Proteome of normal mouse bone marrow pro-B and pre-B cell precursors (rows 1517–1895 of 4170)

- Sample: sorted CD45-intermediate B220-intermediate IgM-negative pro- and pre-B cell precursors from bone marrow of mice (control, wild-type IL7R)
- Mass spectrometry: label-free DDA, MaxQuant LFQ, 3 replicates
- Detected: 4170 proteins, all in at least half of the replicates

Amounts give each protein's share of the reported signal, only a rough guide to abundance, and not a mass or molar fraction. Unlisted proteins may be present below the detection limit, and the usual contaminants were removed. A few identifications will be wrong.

gene_name,protein,amount (ppm)
Ppil4,Peptidyl-prolyl cis-trans isomerase-like 4,77
Bud31,Protein BUD31 homolog,77
Cd2bp2,CD2 antigen cytoplasmic tail-binding protein 2,77
Erg,Transcriptional regulator ERG,77
Lnpk,Endoplasmic reticulum junction formation protein lunapark,77
Ube2o,(E3-independent) E2 ubiquitin-conjugating enzyme UBE2O,77
Gstm1,Glutathione S-transferase Mu 1,77
Ubxn7,UBX domain-containing protein 7,77
Impdh1,Inosine-5'-monophosphate dehydrogenase 1,76
Rock1,Rho-associated protein kinase 1,76
Nup35,Nucleoporin NUP35,76
Timm8a1,Mitochondrial import inner membrane translocase subunit Tim8 A,76
Trim25,E3 ubiquitin/ISG15 ligase TRIM25,76
Ebna1bp2,Probable rRNA-processing protein EBP2,76
Man2a1,Alpha-mannosidase 2,76
Kif15,Kinesin-like protein KIF15,76
Etfdh,"Electron transfer flavoprotein-ubiquinone oxidoreductase, mitochondrial",76
Dido1,Death-inducer obliterator 1,75
Ppp3ca,Protein phosphatase 3 catalytic subunit alpha,75
Srbd1,S1 RNA-binding domain-containing protein 1,75
Timeless,Protein timeless homolog,75
Rnf20,E3 ubiquitin-protein ligase BRE1A,75
Prrc2a,Protein PRRC2A,75
Bccip,BRCA2 and CDKN1A-interacting protein,75
Kdm3b,Lysine-specific demethylase 3B,75
Nploc4,Nuclear protein localization protein 4 homolog,75
Tiprl,TIP41-like protein,75
Shcbp1,SHC SH2 domain-binding protein 1,75
Rtf1,RNA polymerase-associated protein RTF1 homolog,75
Cab39,Calcium-binding protein 39,74
Tmed9,Transmembrane emp24 domain-containing protein 9,74
Elac2,Zinc phosphodiesterase ELAC protein 2,74
Vbp1,Prefoldin subunit 3,74
Htatsf1,17S U2 SnRNP complex component HTATSF1,74
Sod2,"Superoxide dismutase [Mn], mitochondrial",74
Cd72,B-cell differentiation antigen CD72,74
Tpd52l2,Tumor protein D54,74
Cr1l,Complement component receptor 1-like protein,74
Grhpr,Glyoxylate reductase/hydroxypyruvate reductase,74
Jpt2,Jupiter microtubule associated homolog 2,74
Hspbp1,Hsp70-binding protein 1,74
Plcg1,"1-phosphatidylinositol 4,5-bisphosphate phosphodiesterase gamma-1",73
Dad1,Dolichyl-diphosphooligosaccharide--protein glycosyltransferase subunit DAD1,73
Ak3,"GTP:AMP phosphotransferase AK3, mitochondrial",73
Memo1,Protein MEMO1,73
Snrpc,U1 small nuclear ribonucleoprotein C,73
Ppp4c,Serine/threonine-protein phosphatase 4 catalytic subunit,73
Arf4,ADP-ribosylation factor 4,73
Scaf8,SR-related and CTD-associated factor 8,73
Bola2,BolA-like protein 2,73
Parp2,Poly [ADP-ribose] polymerase 2,73
Polr2e,"DNA-directed RNA polymerases I, II, and III subunit RPABC1",72
Ctps2,CTP synthase 2,72
Ndufb4,NADH dehydrogenase [ubiquinone] 1 beta subcomplex subunit 4,72
Cops8,COP9 signalosome complex subunit 8,72
Ap2a2,AP-2 complex subunit alpha-2,72
Trmt2a,tRNA (uracil-5-)-methyltransferase homolog A,72
Ptpn1,Tyrosine-protein phosphatase non-receptor type 1,72
Zmpste24,CAAX prenyl protease 1 homolog,72
Mcmbp,Mini-chromosome maintenance complex-binding protein,72
Cyb5r3,NADH-cytochrome b5 reductase 3,72
Ap3b1,AP-3 complex subunit beta-1,72
Marcksl1,MARCKS-related protein,72
Agfg1,Arf-GAP domain and FG repeat-containing protein 1,72
Ddx3y,ATP-dependent RNA helicase DDX3Y,71
Luc7l,Putative RNA-binding protein Luc7-like 1,71
Mark2,Serine/threonine-protein kinase MARK2,71
Casp1,Caspase-1,71
Eri1,3'-5' exoribonuclease 1,71
Brd4,Bromodomain-containing protein 4,71
Nup88,Nuclear pore complex protein Nup88,71
Pclaf,PCNA-associated factor,71
Ugp2,UTP--glucose-1-phosphate uridylyltransferase,71
Tap2,Antigen peptide transporter 2,71
Gstt2,Glutathione S-transferase theta-2,71
Gtf3c1,General transcription factor 3C polypeptide 1,71
Nop9,Nucleolar protein 9,71
Suv39h1,Histone-lysine N-methyltransferase SUV39H1,70
Zc3h4,Zinc finger CCCH domain-containing protein 4,70
Rif1,Telomere-associated protein RIF1,70
Adam10,Disintegrin and metalloproteinase domain-containing protein 10,70
Pold3,DNA polymerase delta subunit 3,70
Acat2,"Acetyl-CoA acetyltransferase, cytosolic",70
Sec23ip,SEC23-interacting protein,70
Tubg1/Tubg2,Tubulin gamma-1 chain,70
Kras,GTPase KRas,70
Appl1,DCC-interacting protein 13-alpha,70
Ltf,Lactotransferrin,70
Ilk,Scaffold protein ILK,70
Pin1,Peptidyl-prolyl cis-trans isomerase NIMA-interacting 1,70
Ncapd3,Condensin-2 complex subunit D3,70
Glo1,Lactoylglutathione lyase,70
Hdgfl2,Hepatoma-derived growth factor-related protein 2,70
Znf326,DBIRD complex subunit ZNF326,70
Tfip11,Tuftelin-interacting protein 11,69
Timm13,Mitochondrial import inner membrane translocase subunit Tim13,69
Zc3h14,Zinc finger CCCH domain-containing protein 14,69
Arpp19,cAMP-regulated phosphoprotein 19,69
Plekhf2,Pleckstrin homology domain-containing family F member 2,69
Npc2,NPC intracellular cholesterol transporter 2,69
Ndufa5,NADH dehydrogenase [ubiquinone] 1 alpha subcomplex subunit 5,69
Celf1,CUGBP Elav-like family member 1,69
Snx3,Sorting nexin-3,69
Lig3,DNA ligase 3,69
Gas7,Growth arrest-specific protein 7,68
Gdi1,Rab GDP dissociation inhibitor alpha,68
Rela,Transcription factor p65,68
Srsf9,Serine/arginine-rich splicing factor 9,68
Ass1,Argininosuccinate synthase,68
Ubqln2,Ubiquilin-2,68
Metap1,Methionine aminopeptidase 1,68
Ppih,Peptidyl-prolyl cis-trans isomerase H,68
Ptprcap,Protein tyrosine phosphatase receptor type C-associated protein,68
Sipa1,Signal-induced proliferation-associated protein 1,68
Ppie,Peptidyl-prolyl cis-trans isomerase E,68
Dstn,Destrin,68
Pfdn1,Prefoldin subunit 1,68
Ppm1a,Protein phosphatase 1A,68
Uqcrq,Cytochrome b-c1 complex subunit 8,68
Ufm1,Ubiquitin-fold modifier 1,68
Evl,Ena/VASP-like protein,68
Cux1,Homeobox protein cut-like 1,68
Purb,Transcriptional regulator protein Pur-beta,68
Cdc73,Parafibromin,67
Gfm1,"Elongation factor G, mitochondrial",67
Kif2c,Kinesin-like protein KIF2C,67
Thoc1,THO complex subunit 1,67
Dnttip2,Deoxynucleotidyltransferase terminal-interacting protein 2,67
Hsd17b12,Very-long-chain 3-oxoacyl-CoA reductase,67
Lxn,Latexin,67
Gna13,Guanine nucleotide-binding protein subunit alpha-13,67
Adgre5,Adhesion G protein-coupled receptor E5,67
Adrm1,Proteasomal ubiquitin receptor ADRM1,67
Clns1a,Methylosome subunit pICln,67
Tmx3,Protein disulfide-isomerase TMX3,67
Crebbp,Histone lysine acetyltransferase CREBBP,66
Srp14,Signal recognition particle 14 kDa protein,66
Pnpt1,"Polyribonucleotide nucleotidyltransferase 1, mitochondrial",66
Pmm2,Phosphomannomutase 2,66
Wdr76,WD repeat-containing protein 76,66
Cc2d1b,Coiled-coil and C2 domain-containing protein 1B,66
Washc2,WASH complex subunit 2,66
Emc1,ER membrane protein complex subunit 1,66
Rnaseh2c,Ribonuclease H2 subunit C,66
Ngp,Neutrophilic granule protein,66
RtcA,RNA 3'-terminal phosphate cyclase,65
Map2k2,Dual specificity mitogen-activated protein kinase kinase 2,65
Mcts1,Malignant T-cell-amplified sequence 1,65
Ndufb7,NADH dehydrogenase [ubiquinone] 1 beta subcomplex subunit 7,65
Mesd,LRP chaperone MESD,65
Ciapin1,Anamorsin,65
Pdcd10,Programmed cell death protein 10,65
Pafah1b2,Platelet-activating factor acetylhydrolase IB subunit alpha2,65
Mbd3,Methyl-CpG-binding domain protein 3,65
Prpsap1,Phosphoribosyl pyrophosphate synthase-associated protein 1,65
Akt1,RAC-alpha serine/threonine-protein kinase,65
Gnl3,Guanine nucleotide-binding protein-like 3,65
Myef2,Myelin expression factor 2,65
Gmds,"GDP-mannose 4,6 dehydratase",65
Rnf213,E3 ubiquitin-protein ligase RNF213,64
Exosc7,Exosome complex exonuclease RRP42,64
Rbm27,RNA-binding protein 27,64
IntS13,Integrator complex subunit 13,64
Stag1,Cohesin subunit SA-1,64
Cisd2,CDGSH iron-sulfur domain-containing protein 2,64
Rbbp5,Retinoblastoma-binding protein 5,64
Pogz,Pogo transposable element with ZNF domain,64
Morc3,MORC family CW-type zinc finger protein 3,64
Cdkn1b,Cyclin-dependent kinase inhibitor 1B,64
Vcpip1,Deubiquitinating protein VCPIP1,64
Slc44a2,Choline transporter-like protein 2,64
Chchd2,Coiled-coil-helix-coiled-coil-helix domain-containing protein 2,64
Stk26,Serine/threonine-protein kinase 26,64
Ogfr,Opioid growth factor receptor,64
Oxsr1,Serine/threonine-protein kinase OSR1,64
Ddx41,Probable ATP-dependent RNA helicase DDX41,64
Cd79a,B-cell antigen receptor complex-associated protein alpha chain,63
Rftn1,Raftlin,63
Apool,MICOS complex subunit Mic27,63
Chaf1a,Chromatin assembly factor 1 subunit A,63
Pou2f1,"POU domain, class 2, transcription factor 1",63
Fnbp1,Formin-binding protein 1,63
Cwc15,Spliceosome-associated protein CWC15 homolog,63
Rpap3,RNA polymerase II-associated protein 3,63
Psme3ip1,PSME3-interacting protein,63
Atp13a1,Endoplasmic reticulum transmembrane helix translocase,63
Mms19,MMS19 nucleotide excision repair protein homolog,63
Dip2b,Disco-interacting protein 2 homolog B,63
Tial1,Nucleolysin TIAR,63
Dcaf8,DDB1- and CUL4-associated factor 8,63
Syne2,Nesprin-2,62
Cip2a,Protein CIP2A,62
Hexim1,Protein HEXIM1,62
Osgep,tRNA N6-adenosine threonylcarbamoyltransferase,62
Sec11a,Signal peptidase complex catalytic subunit SEC11A,62
Add3,Gamma-adducin,62
Ndufs5,NADH dehydrogenase [ubiquinone] iron-sulfur protein 5,62
Pfdn5,Prefoldin subunit 5,62
Ist1,IST1 homolog,62
Armc10,Armadillo repeat-containing protein 10,62
Carhsp1,Calcium-regulated heat stable protein 1,62
Bax,Apoptosis regulator BAX,62
Ubr7,Putative E3 ubiquitin-protein ligase UBR7,62
Dynlrb1,Dynein light chain roadblock-type 1,62
Ythdf3,YTH domain-containing family protein 3,61
Camk2d,Calcium/calmodulin-dependent protein kinase type II subunit delta,61
Chchd3,MICOS complex subunit Mic19,61
Terf2,Telomeric repeat-binding factor 2,61
Ints1,Integrator complex subunit 1,61
Zc3h18,Zinc finger CCCH domain-containing protein 18,61
Osbpl8,Oxysterol-binding protein-related protein 8,61
Gatd3,"Glutamine amidotransferase-like class 1 domain-containing protein 3, mitochondrial",61
Xrcc1,DNA repair protein XRCC1,61
Blvra,Biliverdin reductase A,61
Virma,Protein virilizer homolog,61
Acsl1,Long-chain-fatty-acid--CoA ligase 1,61
Nol7,U3 small nucleolar RNA-associated protein NOL7,60
Pmpcb,Mitochondrial-processing peptidase subunit beta,60
Fbll1,RNA 2'-O-methyltransferase FBLL1,60
Smpd4,Sphingomyelin phosphodiesterase 4,60
Cul5,Cullin-5,60
Abcb7,"Iron-sulfur clusters transporter ABCB7, mitochondrial",60
Ppp2r5e,Serine/threonine-protein phosphatase 2A 56 kDa regulatory subunit epsilon isoform,60
Ube3a,Ubiquitin-protein ligase E3A,60
Rpl22l1,Ribosomal protein eL22-like 1,60
Dhx8,ATP-dependent RNA helicase DHX8,60
Ablim1,Actin-binding LIM protein 1,60
Nemf,Ribosome quality control complex subunit NEMF,60
Mef2d,Myocyte-specific enhancer factor 2D,60
Tradd,Tumor necrosis factor receptor type 1-associated DEATH domain protein,60
Pole,DNA polymerase epsilon catalytic subunit A,60
Tle3,Transducin-like enhancer protein 3,60
Incenp,Inner centromere protein,60
Nt5c3a,Cytosolic 5'-nucleotidase 3A,60
Aimp2,Aminoacyl tRNA synthase complex-interacting multifunctional protein 2,60
Cdc23,Cell division cycle protein 23 homolog,60
Acsl5,Long-chain-fatty-acid--CoA ligase 5,60
Sec61b,Protein transport protein Sec61 subunit beta,60
Ndufs4,"NADH dehydrogenase [ubiquinone] iron-sulfur protein 4, mitochondrial",60
Ifi203,Interferon-activable protein 203,60
Ppp2r1b,Serine/threonine-protein phosphatase 2A 65 kDa regulatory subunit A beta isoform,60
Aldh3a2,Aldehyde dehydrogenase family 3 member A2,59
Ttn,Titin,59
Ptrh2,"Peptidyl-tRNA hydrolase 2, mitochondrial",59
Mta1,Metastasis-associated protein MTA1,59
Drg2,Developmentally-regulated GTP-binding protein 2,59
Fis1,Mitochondrial fission 1 protein,59
Myh1,Myosin-1,59
Dcaf1,DDB1- and CUL4-associated factor 1,59
Lims1,LIM and senescent cell antigen-like-containing domain protein 1,59
Acadm,"Medium-chain specific acyl-CoA dehydrogenase, mitochondrial",59
Gnas,Guanine nucleotide-binding protein G(s) subunit alpha isoforms short,59
Jup,Junction plakoglobin,59
Elp2,Elongator complex protein 2,59
Nfkb1,Nuclear factor NF-kappa-B p105 subunit,59
Ssr4,Translocon-associated protein subunit delta,59
Txlna,Alpha-taxilin,58
Pgrmc2,Membrane-associated progesterone receptor component 2,58
Cdkn2aip,CDKN2A-interacting protein,58
Ndufb9,NADH dehydrogenase [ubiquinone] 1 beta subcomplex subunit 9,58
Wiz,Protein Wiz,58
Cnot3,CCR4-NOT transcription complex subunit 3,58
Eci1,"Enoyl-CoA delta isomerase 1, mitochondrial",58
Cnpy2,Protein canopy homolog 2,58
Ilkap,Integrin-linked kinase-associated serine/threonine phosphatase 2C,58
Crocc,Rootletin,58
Xpo4,Exportin-4,58
Phpt1,14 kDa phosphohistidine phosphatase,58
Snrpb2,U2 small nuclear ribonucleoprotein B'',58
Wdr3,WD repeat-containing protein 3,58
Ankrd13a,Ankyrin repeat domain-containing protein 13A,58
Cox6a1,"Cytochrome c oxidase subunit 6A1, mitochondrial",58
Pik3cd,"Phosphatidylinositol 4,5-bisphosphate 3-kinase catalytic subunit delta isoform",58
Rps15,Small ribosomal subunit protein uS19,58
Atad3a,ATPase family AAA domain-containing protein 3A,57
Ncapg2,Condensin-2 complex subunit G2,57
Cpox,"Oxygen-dependent coproporphyrinogen-III oxidase, mitochondrial",57
Wnk1,Serine/threonine-protein kinase WNK1,57
Helb,DNA helicase B,57
Trmt112,Multifunctional methyltransferase subunit TRM112-like protein,57
Cmtm7,CKLF-like MARVEL transmembrane domain-containing protein 7,57
Idh1,Isocitrate dehydrogenase [NADP] cytoplasmic,57
Usp24,Ubiquitin carboxyl-terminal hydrolase 24,57
Icam2,Intercellular adhesion molecule 2,57
Clasp2,CLIP-associating protein 2,57
Tbl3,Transducin beta-like protein 3,57
Fabp5,Fatty acid-binding protein 5,57
Trp53i11,Tumor protein p53-inducible protein 11,57
Fto,Alpha-ketoglutarate-dependent dioxygenase FTO,57
Nelfa,Negative elongation factor A,57
Ap3d1,AP-3 complex subunit delta-1,57
Bdh1,"D-beta-hydroxybutyrate dehydrogenase, mitochondrial",57
Sbno1,Protein strawberry notch homolog 1,56
Pfdn6,Prefoldin subunit 6,56
Ccdc12,Coiled-coil domain-containing protein 12,56
Pkn1,Serine/threonine-protein kinase N1,56
Tmx1,Thioredoxin-related transmembrane protein 1,56
Xrcc5,X-ray repair cross-complementing protein 5,56
Ankrd17,Ankyrin repeat domain-containing protein 17,56
Bcat1,"Branched-chain-amino-acid aminotransferase, cytosolic",56
Selenoh,Selenoprotein H,56
Cars1,"Cysteine--tRNA ligase, cytoplasmic",56
Grwd1,Glutamate-rich WD repeat-containing protein 1,56
Chd8,Chromodomain-helicase-DNA-binding protein 8,56
Cd2ap,CD2-associated protein,56
Gm2a,Ganglioside GM2 activator,56
Ndufb5,"NADH dehydrogenase [ubiquinone] 1 beta subcomplex subunit 5, mitochondrial",55
Tsnax,Translin-associated protein X,55
Iws1,Protein IWS1 homolog,55
Wac,WW domain-containing adapter protein with coiled-coil,55
Fbxo22,F-box only protein 22,55
Ddi2,Protein DDI1 homolog 2,55
Cenpc,Centromere protein C,55
Tm9sf3,Transmembrane 9 superfamily member 3,55
Ift22,Intraflagellar transport protein 22 homolog,55
Tmem43,Transmembrane protein 43,55
Rpp30,Ribonuclease P protein subunit p30,55
Mfap1b/Mfap1a,Microfibrillar-associated protein 1B,55
Sp1,Transcription factor Sp1,55
Nup188,Nucleoporin NUP188,55
Pik3r1,Phosphatidylinositol 3-kinase regulatory subunit alpha,55
Osbp,Oxysterol-binding protein 1,55
Adpgk,ADP-dependent glucokinase,55
Ube2c,Ubiquitin-conjugating enzyme E2 C,54
Gvin1,Interferon-induced very large GTPase 1,54
Tbca,Tubulin-specific chaperone A,54
Abcd1,ATP-binding cassette sub-family D member 1,54
Mre11,Double-strand break repair protein MRE11,54
Sdhc,"Succinate dehydrogenase cytochrome b560 subunit, mitochondrial",54
Wdr18,WD repeat-containing protein 18,54
Acap1,"Arf-GAP with coiled-coil, ANK repeat and PH domain-containing protein 1",54
Acsl4,Long-chain-fatty-acid--CoA ligase 4,54
Sdf2l1,Stromal cell-derived factor 2-like protein 1,54
Cep55,Centrosomal protein of 55 kDa,54
Lsm7,U6 snRNA-associated Sm-like protein LSm7,54
Ccdc47,PAT complex subunit CCDC47,54
Rbl1,Retinoblastoma-like protein 1,54
Scrib,Protein scribble homolog,54
Seh1l,Nucleoporin SEH1,54
Vps36,Vacuolar protein-sorting-associated protein 36,53
Vac14,Protein VAC14 homolog,53
Polr2h,"DNA-directed RNA polymerases I, II, and III subunit RPABC3",53
Stt3b,Dolichyl-diphosphooligosaccharide--protein glycosyltransferase subunit STT3B,53
Sting1,Stimulator of interferon genes protein,53
Polr2g,DNA-directed RNA polymerase II subunit RPB7,53
Dmap1,DNA methyltransferase 1-associated protein 1,53
Apaf1,Apoptotic protease-activating factor 1,53
Fkbp15,FK506-binding protein 15,53
Ech1,"Delta(3,5)-Delta(2,4)-dienoyl-CoA isomerase, mitochondrial",53
Cdca8,Borealin,53
Gbp3,Guanylate-binding protein 3,53
Ate1,Arginyl-tRNA--protein transferase 1,53
Mocs3,Adenylyltransferase and sulfurtransferase MOCS3,53
Edc3,Enhancer of mRNA-decapping protein 3,53
Dcun1d1,DCN1-like protein 1,53
Ptpn2,Tyrosine-protein phosphatase non-receptor type 2,53
Dhx30,ATP-dependent RNA helicase DHX30,53
Ndufc2,NADH dehydrogenase [ubiquinone] 1 subunit C2,53
Eif2b5,Translation initiation factor eIF2B subunit epsilon,53
Arl1,ADP-ribosylation factor-like protein 1,53
Smndc1,Survival of motor neuron-related-splicing factor 30,53
Ctr9,RNA polymerase-associated protein CTR9 homolog,53
Gsto1,Glutathione S-transferase omega-1,53
Snx12,Sorting nexin-12,53
S100a8,Protein S100-A8,53
Sms,Spermine synthase,52
Nudcd1,NudC domain-containing protein 1,52
Npepl1,Probable aminopeptidase NPEPL1,52
Zw10,Centromere/kinetochore protein zw10 homolog,52
Ppil2,RING-type E3 ubiquitin-protein ligase PPIL2,52
Ublcp1,Ubiquitin-like domain-containing CTD phosphatase 1,52
Usp10,Ubiquitin carboxyl-terminal hydrolase 10,52
H1-0,Histone H1.0,52
Strn4,Striatin-4,52
Tex10,Testis-expressed protein 10,52
Denr,Density-regulated protein,52
Anapc1,Anaphase-promoting complex subunit 1,52
Pcca,"Propionyl-CoA carboxylase alpha chain, mitochondrial",52
Ptcd3,Small ribosomal subunit protein mS39,52